codB Cytosine permease, Escherichia coli [P0AA82]

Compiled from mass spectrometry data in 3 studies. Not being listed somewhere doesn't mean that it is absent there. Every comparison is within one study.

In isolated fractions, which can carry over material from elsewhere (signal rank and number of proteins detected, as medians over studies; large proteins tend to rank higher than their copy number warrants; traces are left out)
cultured cells, protein aggregates  #12 of 2400 (1 study)

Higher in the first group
Escherichia coli BW25113 cells grown in M9 minimal medium | glucose plus casamino acids vs glucose only, wild type | 1.8× (n=3)

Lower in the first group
Escherichia coli K-12 cells | editing-deficient IleRS vs wild-type IleRS, both with clpB deletion and valine added | 1.8× (n=4)
Escherichia coli K-12 cells | editing-deficient IleRS vs wild-type IleRS, both with clpB deletion and norvaline added | 2.2× (n=4)
Escherichia coli K-12 cells | valine added vs no addition, editing-deficient IleRS with clpB deletion | 1.9× (n=4)
Escherichia coli K-12 cells | norvaline added vs no addition, editing-deficient IleRS with clpB deletion | 2.9× (n=4)
Escherichia coli K-12 cells | norvaline added vs no addition, editing-deficient IleRS | 1.6× (n=4)
Escherichia coli ATCC 25922 grown to early stationary phase in Mueller-Hinton broth | nitroxoline-resistant mutant M7 vs wild type | 2.2× (n=4)